## Bacteroides thetaiotaomicron DUF4382 domain-containing protein (BT_2450)

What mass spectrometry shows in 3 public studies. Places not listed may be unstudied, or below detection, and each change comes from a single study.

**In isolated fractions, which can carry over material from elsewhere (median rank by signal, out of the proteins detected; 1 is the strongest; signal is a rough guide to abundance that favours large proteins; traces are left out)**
- cultured cells, outer membrane vesicles [#150 of 760 (1 study)]
- cultured cells, membranes [#340 of 3200 (1 study)]

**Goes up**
- whole cells of Bacteroides thetaiotaomicron VPI-5482 | rokA (glucokinase) deletion vs wild type | 9.9× (n=5)
- whole cells of Bacteroides thetaiotaomicron VPI-5482 | rokA deletion in ppGpp0 background vs ppGpp0 alone | 6.9× (n=6)